## Haloferax volcanii rpl23 50S ribosomal protein L23 [HVO_2562]

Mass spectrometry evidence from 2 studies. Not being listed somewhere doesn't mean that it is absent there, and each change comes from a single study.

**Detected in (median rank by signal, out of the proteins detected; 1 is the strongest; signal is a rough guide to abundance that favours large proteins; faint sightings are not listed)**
- cultured cells	#140 of 2200 (1 study)

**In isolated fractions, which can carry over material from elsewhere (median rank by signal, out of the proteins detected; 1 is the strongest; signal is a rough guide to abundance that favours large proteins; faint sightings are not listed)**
- cultured cells, membranes	#83 of 2200 (1 study)
- cultured cells, soluble fraction	#170 of 2200 (1 study)